**Caenorhabditis elegans CELE_T22B3.3 (Major sperm protein) [Q22660]**

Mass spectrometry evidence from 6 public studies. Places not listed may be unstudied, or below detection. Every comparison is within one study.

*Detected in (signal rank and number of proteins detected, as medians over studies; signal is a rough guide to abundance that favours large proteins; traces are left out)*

whole organism: no. 2500 of 5300 (1 study)
whole body: no. 3000 of 5200 (2 studies, 2600 to 3300)
whole animal: no. 3200 of 5000 (3 studies, 1600 to 3700)

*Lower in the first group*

ufd-3 mutant vs wild type, in whole Caenorhabditis elegans worms: 3.1× (n=3)